Phenylethanolamine

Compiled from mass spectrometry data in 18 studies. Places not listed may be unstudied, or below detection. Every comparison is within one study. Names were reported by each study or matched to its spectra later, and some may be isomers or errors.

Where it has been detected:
  feces (Homo sapiens): 3 studies
  urine (Homo sapiens): 2 studies
  liver (Mus musculus): 2 studies
  feces (Mus musculus): 2 studies
  plant tissue (Arundina graminifolia): 1 study
  mixed tissues (Carica papaya): 1 study
  several tissues (Citrus trifoliata): 1 study
  mother bulb (Corydalis yanhusuo): 1 study
  son bulb (Corydalis yanhusuo): 1 study
  plant tissue (Cucurbita moschata): 1 study
  fruit (Eriobotrya japonica): 1 study
  mixed tissues (Ficus carica): 1 study
  jejunum lumen (Homo sapiens): 1 study
  plant tissue (Indigofera bungeana): 1 study
  plant tissue (Juncus setchuensis): 1 study
  plant tissue (Manihot esculenta): 1 study
  several tissues (Marchantia polymorpha): 1 study
  small intestine contents (Mus musculus): 1 study
  cecal contents (Mus musculus): 1 study
  cecal contents (Mus musculus with Bacteroides thetaiotaomicron with Collinsella aerofaciens with Eubacterium rectale with Parabacteroides distasonis with Edwardsiella tarda): 1 study
  cecal contents (Mus musculus with Bacteroides thetaiotaomicron with Collinsella aerofaciens with Eubacterium rectale with Parabacteroides distasonis with Edwardsiella tarda with Clostridium sporogenes): 1 study
  feces (Mus musculus with Bacteroides thetaiotaomicron with Collinsella aerofaciens with Eubacterium rectale with Parabacteroides distasonis with Edwardsiella tarda): 1 study
  feces (Mus musculus with Bacteroides thetaiotaomicron with Collinsella aerofaciens with Eubacterium rectale with Parabacteroides distasonis with Edwardsiella tarda with Clostridium sporogenes): 1 study
  urine (Mus musculus with Citrobacter portucalensis): 1 study
  lung tumor-derived cell lines (Mus musculus): 1 study
  multiple tissues (Musa balbisiana): 1 study
  several tissues (Osmanthus fragrans): 1 study
  plant tissue (Pinellia ternata): 1 study
  plant tissue (Portulaca oleracea): 1 study
  plant tissue (Prunus persica): 1 study
  several tissues (Raphanus sativus): 1 study
  plant tissue (Robinia pseudoacacia): 1 study
  plant tissue (Selaginella moellendorffii): 1 study
  plant tissue (Solanum nigrum): 1 study
  mixed tissues (Toxicodendron succedaneum): 1 study
  flag leaf (Triticum aestivum): 1 study
  leaf (Zea mays): 1 study
  small intestine lumen (microbial community with Homo sapiens): 1 study
  stool (microbial community with Homo sapiens): 1 study

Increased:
  cecal contents of adult male Swiss Webster mice; conventional microbiota vs germ-free: 7.1× (n=3)
  feces of adult male Swiss Webster mice; conventional microbiota vs germ-free: 10× (n=3)
  liver of adult male and female C57BL/6J mice; high-fat diet vs normal chow diet: 1.6× (n=39)
  phloem of white ash (Fraxinus americana) trees infested by emerald ash borer, sampled in a natural forest; infested gallery phloem vs adjacent uninfested phloem: 6.7× (n=4)

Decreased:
  feces of female C57BL/6J mice bearing subcutaneous tumors; high-cellulose purified diet vs low-fiber purified diet, both with anti-PD-1: 2.5× (n=6)
  mother bulbs of field-grown Corydalis yanhusuo; maturity period vs expansion period: 4.7× (n=3)
  son bulbs of field-grown Corydalis yanhusuo; maturity period vs expansion period: 8× (n=3)

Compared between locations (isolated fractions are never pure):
  Corydalis yanhusuo; son bulb vs mother bulb, maturity period: 2.3× lower (n=3)